**UapA-TurboID proximity labelling in Aspergillus nidulans ΔartA mycelia: biotin-supplemented versus unsupplemented streptavidin pull-downs**

UapA is the uric acid–xanthine transporter of the plasma membrane in the mould Aspergillus nidulans. Here it was fused to TurboID, a promiscuous biotin ligase that tags proteins passing close to it, and biotinylated proteins were captured on streptavidin beads. The strain lacks ArtA, an arrestin-like adaptor that the ubiquitin ligase HulA needs to mark UapA for endocytosis, so the transporter should stay longer at the cell surface. Pull-downs from cultures given extra biotin were compared with pull-downs from the same strain without added biotin, so proteins enriched with biotin are candidate neighbours of UapA.

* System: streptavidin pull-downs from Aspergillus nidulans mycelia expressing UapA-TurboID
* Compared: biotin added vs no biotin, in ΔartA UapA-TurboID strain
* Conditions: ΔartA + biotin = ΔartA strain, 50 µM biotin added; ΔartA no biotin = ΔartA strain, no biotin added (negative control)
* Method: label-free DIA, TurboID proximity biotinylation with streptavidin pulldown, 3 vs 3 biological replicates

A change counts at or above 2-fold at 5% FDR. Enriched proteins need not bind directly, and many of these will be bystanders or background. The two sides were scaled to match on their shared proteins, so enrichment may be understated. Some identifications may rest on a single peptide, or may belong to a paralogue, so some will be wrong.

Of 2083 proteins compared, 177 were enriched.

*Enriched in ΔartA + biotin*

| symbol | name | factor |
| --- | --- | --- |
| ANIA_10562 | peptide-methionine (S)-S-oxide reductase | 22x |
| ptpA |  | 8.1x |
| ANIA_05399 | DUF7053 domain-containing protein | 7.3x |
| metE |  | 6.7x |
| ANIA_05127 | ER-golgi SNARE complex subunit Bet1 (Eurofung) | 6.6x |
| ANIA_03773 | Uncharacterized protein | 6.3x |
| ANIA_02169 | SNARE complex subunit (Syn8), putative (AFU_orthologue AFUA_2G15820) | 6.1x |
| ANIA_07604 | DDHD domain protein (AFU_orthologue AFUA_2G15540) | 6x |
| ANIA_00419 | Rhodopsin family protein (AFU_orthologue AFUA_1G04860) | 6x |
| ANIA_03573 | aldehyde dehydrogenase (NAD(+)) | 5.3x |
| ANIA_02386 | Integral membrane protein (Pth11), putative (AFU_orthologue AFUA_7G05120) | 5.2x |
| ANIA_02694 | Oxidoreductase, short chain dehydrogenase/reductase family (AFU_orthologue AFUA_5G14000) | 5.2x |
| ANIA_08830 | non-specific serine/threonine protein kinase | 4.8x |
| ANIA_04145 | NADH:flavin oxidoreductase/NADH oxidase N-terminal domain-containing protein | 4.7x |
| ANIA_05116 | Cell polarity protein (Alp11), putative (AFU_orthologue AFUA_1G07580) | 4.7x |
| ANIA_03765 | G-protein coupled receptors family 1 profile domain-containing protein | 4.6x |
| ANIA_06288 | Protein kinase regulator (Mob1), putative (AFU_orthologue AFUA_2G12390) | 4.5x |
| ANIA_01989 | sphinganine-1-phosphate aldolase | 4.5x |
| ANIA_06491 | Nucleolus protein required for cell viability, putative (AFU_orthologue AFUA_6G05310) | 4.4x |
| ANIA_08135 | Erythromycin biosynthesis protein CIII-like C-terminal domain-containing protein | 4.4x |
| ANIA_01945 | HAD superfamily hydrolase, putative (AFU_orthologue AFUA_4G13290) | 4.2x |
| ANIA_01932 | Peptide-methionine (R)-S-oxide reductase | 4x |
| ANIA_10880 | AN1 zinc finger protein (AFU_orthologue AFUA_4G04280) | 4x |
| ANIA_11164 | Protein FYV10 | 3.9x |
| ANIA_04267 | Uncharacterized protein | 3.9x |
| ANIA_02516 | Actin-associated protein (Eurofung) | 3.8x |
| ANIA_01210 | M protein repeat protein (AFU_orthologue AFUA_1G10690) | 3.8x |
| ANIA_05592 | Guanine nucleotide exchange factor Cdc24, putative (Eurofung) | 3.8x |
| ANIA_10019 | non-specific serine/threonine protein kinase | 3.7x |
| ANIA_00330 | Indoleamine 2,3-dioxygenase pyrrole 2,3-dioxygenase (AFU_orthologue AFUA_5G01450 | 3.7x |
| ANIA_04312 | Uncharacterized protein | 3.7x |
| ANIA_00418 | Urea transporter (Dur3), putative (AFU_orthologue AFUA_1G04870) | 3.7x |
| ANIA_01189 | Calcium-transporting ATPase | 3.7x |
| ANIA_10918 | Sorting nexin MVP1 | 3.6x |
| ANIA_00082 | Phosducin-like protein (Eurofung) | 3.6x |
| ANIA_01940 | Uncharacterized protein | 3.6x |
| ANIA_06413 | Integral membrane protein (AFU_orthologue AFUA_4G00600) | 3.6x |
| ANIA_05524 | Metallo-beta-lactamase domain protein, putative (AFU_orthologue AFUA_6G12940) | 3.6x |
| ANIA_05632 | SNF7 family protein (Cta1), putative (AFU_orthologue AFUA_4G11000) | 3.6x |
| ANIA_10487 | MFS transporter, putative (AFU_orthologue AFUA_6G08340) | 3.5x |
| ANIA_02063 | Elongation factor 1 alpha-like protein | 3.4x |
| AN0656 | Uncharacterized methyltransferase AN0656 | 3.4x |
| ANIA_08879 | Exocyst complex component Sec10, putative (Eurofung) | 3.3x |
| ANIA_06450 | Oxidoreductase, short-chain dehydrogenase/reductase family, putative (AFU_orthologue AFUA_5G01040) | 3.3x |
| ANIA_03594 | Vacuolar protein sorting-associated protein Vps5, putative (AFU_orthologue AFUA_4G12830) | 3.3x |
| tsc10 |  | 3.3x |
| ANIA_02022 | Prion-inhibition and propagation HeLo domain-containing protein | 3.3x |
| ANIA_09004 | Xenobiotic compound monooxygenase, DszA family, putative (AFU_orthologue AFUA_1G17580) | 3.2x |
| ANIA_05579 | Vacuolar protein sorting-associated protein | 3.2x |
| ANIA_01255 | Chromodomain helicase (Chd1), putative (AFU_orthologue AFUA_1G10290) | 3.2x |
| ANIA_01902 | Uncharacterized protein | 3.2x |
| ANIA_04450 | UBX domain protein, putative (AFU_orthologue AFUA_4G07430) | 3.2x |
| crnA |  | 3.2x |
| end3 |  | 3.2x |
| ANIA_01873 | Uncharacterized protein | 3.2x |
| ANIA_03349 | Cytochrome P450, putative (Eurofung) | 3.2x |
| ANIA_00982 | Uncharacterized protein | 3.1x |
| ANIA_10450 | tRNA (guanine(10)-N(2))-methyltransferase | 3.1x |
| ANIA_06220 | MFS transporter, putative (AFU_orthologue AFUA_2G13390) | 3x |
| ANIA_02683 | Rhodopsin domain-containing protein | 3x |
| ANIA_01192 | Uncharacterized protein | 3x |
| ANIA_07553 | BHLH domain-containing protein | 3x |
| ANIA_04089 | DUF3074 domain-containing protein | 3x |
| ANIA_00168 | Uncharacterized protein | 2.9x |
| ANIA_01950 | DUF907 domain protein (AFU_orthologue AFUA_4G13340) | 2.9x |
| ANIA_10355 | GTPase activating protein (Gyp3), putative (AFU_orthologue AFUA_3G12870) | 2.9x |
| ANIA_07729 | ABC metal ion transporter (Eurofung) | 2.9x |
| ANIA_02143 | Nuclear cohesin complex subunit (Psc3), putative (AFU_orthologue AFUA_2G16080) | 2.9x |
| ANIA_04252 | High expression lethality protein Hel10, putative (AFU_orthologue AFUA_1G06580) | 2.9x |
| ANIA_10017 | WD repeat protein (AFU_orthologue AFUA_5G11870) | 2.8x |
| ANIA_00781 | DUF8004 domain-containing protein | 2.8x |
| sip5 |  | 2.8x |
| teaA |  | 2.8x |
| ANIA_02416 | NEDD8-activating enzyme E1 catalytic subunit | 2.8x |
| sskA |  | 2.8x |
| ANIA_07215 | Uncharacterized protein | 2.8x |
| ANIA_03051 | Uncharacterized protein | 2.7x |
| ANIA_00463 | SH3 and Ded_cyto domain protein, putative (AFU_orthologue AFUA_1G04340) | 2.7x |
| ANIA_03735 | GTPase activating protein (BUD2/CLA2), putative (AFU_orthologue AFUA_6G12340) | 2.7x |
| ANIA_03110 | non-specific serine/threonine protein kinase | 2.7x |
| ANIA_01025 | Rho GTPase activator Rga | 2.7x |
| ANIA_03017 | Epoxide hydrolase, putative (AFU_orthologue AFUA_3G08960) | 2.7x |
| ANIA_03807 | Oxysterol binding protein (Osh7), putative (AFU_orthologue AFUA_2G03790) | 2.6x |
| ANIA_02277 | BAR domain protein (AFU_orthologue AFUA_5G06340) | 2.6x |
| ANIA_09304 | Translation elongation factor eEF-1B gamma subunit, putative (AFU_orthologue AFUA_1G17120) | 2.6x |
| ANIA_06570 | Snf1 kinase complex beta-subunit Gal83, putative (AFU_orthologue AFUA_6G04500) | 2.6x |
| ANIA_06317 | chitin synthase | 2.6x |
| ANIA_04745 | Rho GTPase activator (Rgd1) | 2.6x |
| ANIA_08237 | Uncharacterized protein | 2.6x |
| ANIA_06328 | DUF300 domain protein (AFU_orthologue AFUA_2G13512) | 2.6x |
| ANIA_04268 | Oxidoreductase, 2-nitropropane dioxygenase family, putative (AFU_orthologue AFUA_7G03850) | 2.6x |
| dre2 |  | 2.6x |
| ANIA_10156 | ethanolamine kinase | 2.6x |
| ANIA_02649 | Rhodopsin domain-containing protein | 2.6x |
| palF |  | 2.6x |
| ANIA_00607 | Nonribosomal peptide synthetase sidC | 2.5x |
| ANIA_01801 | Uncharacterized protein | 2.5x |
| ANIA_05056 | Glucose-repressible gene protein | 2.5x |
| ANIA_00675 | Aflatoxin B1-aldehyde reductase GliO-like, putative (AFU_orthologue AFUA_1G13370) | 2.5x |
| ANIA_06033 | ARF GTPase activator (Glo3), putative (Eurofung) | 2.5x |
| ANIA_10807 | KH domain protein (AFU_orthologue AFUA_2G13490) | 2.5x |
| ANIA_04024 | Maintenance of telomere capping protein 1 | 2.5x |
| ANIA_06363 | Serine/threonine-protein kinase RIO1 | 2.5x |
| flbA |  | 2.5x |
| ANIA_00575 | DENN (AEX-3) domain protein (AFU_orthologue AFUA_6G11200) | 2.5x |
| ANIA_08899 | 1-aminocyclopropane-1-carboxylate deaminase, putative (AFU_orthologue AFUA_2G01030) | 2.4x |
| ANIA_01768 | VHS domain protein (AFU_orthologue AFUA_6G09080) | 2.4x |
| ANIA_05027 | T6SS Phospholipase effector Tle1-like catalytic domain-containing protein | 2.4x |
| nsa2 |  | 2.4x |
| ANIA_08172 | Aromatic amino acid aminotransferase, hypothetical (Eurofung) | 2.4x |
| ANIA_10780 | phosphatidylinositol-3,4,5-trisphosphate 3-phosphatase | 2.4x |
| ANIA_08567 | Uncharacterized protein | 2.4x |
| btgC |  | 2.4x |
| ANIA_01383 | mRNA stability protein | 2.4x |
| ANIA_05807 | MIT domain-containing protein | 2.4x |
| ANIA_06045 | Superoxide dismutase 1 copper chaperone | 2.4x |
| ANIA_00842 | AMP-binding enzyme, putative (JCVI) | 2.3x |
| ANIA_03140 | Uncharacterized protein | 2.3x |
| ANIA_03005 | Vacuolar import and degradation protein 27 | 2.3x |
| ANIA_06423 | DUF1993 domain-containing protein | 2.3x |
| ANIA_04742 | Translation initiation factor SUI1, putative (AFU_orthologue AFUA_3G06260) | 2.3x |
| ANIA_00823 | Senescence domain-containing protein | 2.3x |
| ANIA_02072 | Ubiquitin C-terminal hydrolase, putative (AFU_orthologue AFUA_2G04720) | 2.3x |
| ANIA_06493 | Exocyst complex component SEC15 | 2.3x |
| ANIA_02484 | Profilin | 2.3x |
| broA |  | 2.3x |
| ANIA_01099 | SH3 domain-containing protein | 2.3x |
| ANIA_00725 | DUF292 domian protein (AFU_orthologue AFUA_1G13960) | 2.2x |
| ANIA_05187 | Sodium ion/proton exchanger (Eurofung) | 2.2x |
| ANIA_04905 | Uncharacterized protein | 2.2x |
| vps27 |  | 2.2x |
| ANIA_06120 | Guanyl-nucleotide exchange factor, putative (AFU_orthologue AFUA_2G08780) | 2.2x |
| ANIA_05671 | PH domain protein (AFU_orthologue AFUA_6G12290) | 2.2x |
| ANIA_05782 | Fumarylacetoacetate hydrolase family protein (AFU_orthologue AFUA_6G06460) | 2.2x |
| ANIA_02418 | Vacuolar sorting protein | 2.2x |
| ANIA_05973 | non-specific serine/threonine protein kinase | 2.2x |
| ANIA_04774 | Siroheme synthase, putative (AFU_orthologue AFUA_3G06600) | 2.2x |
| ANIA_08831 | Amphiphysin-like lipid raft protein (Eurofung) | 2.2x |
| ANIA_09105 | Arrestin (Or S-antigen), N-terminal domain protein (AFU_orthologue AFUA_7G02050) | 2.2x |
| ANIA_04244 | BCAS2 family protein (AFU_orthologue AFUA_1G06460) | 2.2x |
| alpA |  | 2.2x |
| ANIA_02263 | Ribosome biogenesis GTPase Lsg1, putative (AFU_orthologue AFUA_5G06510) | 2.2x |
| teaR |  | 2.2x |
| ANIA_02317 | Cofilin | 2.2x |
| ANIA_04274 | ADP-ribosylation factor GTPase-activating protein | 2.1x |
| ANIA_10350 | PX domain protein (AFU_orthologue AFUA_3G08020) | 2.1x |
| ANIA_02979 | Uncharacterized protein | 2.1x |
| ANIA_07463 | Ammonium transporter | 2.1x |
| ANIA_05776 | WW domain protein (AFU_orthologue AFUA_6G06520) | 2.1x |
| sfh5 |  | 2.1x |
| syf2 |  | 2.1x |
| ANIA_00317 | Actin cytoskeleton-regulatory complex protein END3 | 2.1x |
| ANIA_10827 | Uncharacterized protein | 2.1x |
| ANIA_02775 | Eukaryotic translation initiation factor 2A | 2.1x |
| ANIA_05981 | SH3 domain protein (AFU_orthologue AFUA_2G10320) | 2.1x |
| ANIA_08797 | Conserved fungal protein (AFU_orthologue AFUA_5G09640) | 2.1x |
| ANIA_02978 | Uncharacterized protein | 2x |
| ANIA_04496 | Polarized growth protein (Boi2), putative (AFU_orthologue AFUA_2G03360) | 2x |
| ANIA_03942 | MOSC domain protein (AFU_orthologue AFUA_6G08160) | 2x |

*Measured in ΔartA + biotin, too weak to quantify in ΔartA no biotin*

| gene | description | replicates detected |
| --- | --- | --- |
| ANIA_05787 | Rho GTPase activator (Bem3), putative (AFU_orthologue AFUA_6G06400) | 3/3 |
| ANIA_08031 | PH domain-containing protein | 3/3 |
| ANIA_02151 | Uncharacterized protein | 3/3 |
| ANIA_05546 | C2H2 finger domain transcription factor (Eurofung) | 3/3 |
| ANIA_07059 | Uncharacterized protein | 3/3 |
| nmrA |  | 3/3 |
| ANIA_07633 | Malate/L-lactate dehydrogenase, putative (AFU_orthologue AFUA_2G13810) | 3/3 |
| ANIA_00462 | Exocyst complex component Sec3, putative (Eurofung) | 3/3 |
| ANIA_07944 | N-acetyltransferase domain-containing protein | 3/3 |
| ANIA_01039 | Membrane-tethered transcription factor (SPT23), putative (AFU_orthologue AFUA_1G12550) | 3/3 |
| ANIA_11138 | CorA family metal ion transporter, putative (AFU_orthologue AFUA_5G05830) | 3/3 |
| ANIA_10732 | PX domain protein (AFU_orthologue AFUA_2G07450) | 3/3 |
| ANIA_04302 | Uncharacterized protein | 3/3 |
| ANIA_05419 | AB hydrolase-1 domain-containing protein | 3/3 |
| ANIA_00444 | HECT-type E3 ubiquitin transferase | 3/3 |
| ANIA_06512 | ABC transporter (Eurofung) | 3/3 |
| ANIA_03093 | DIL and Ankyrin domain protein (AFU_orthologue AFUA_3G12450) | 3/3 |
| ANIA_07200 | Major facilitator superfamily (MFS) profile domain-containing protein | 3/3 |

Several enriched proteins belong to membrane traffic and polarized growth, including the ER–Golgi SNARE Bet1, a Syn8-like SNARE, the exocyst subunit Sec3, the Cdc42 exchange factor Cdc24, the Rho GAP Bem3 and an oxysterol-binding protein. Streptavidin pull-downs also recover endogenously biotinylated enzymes and proteins that stick to the beads, and the unsupplemented control still contains some biotin, so weak labelling occurs on both sides.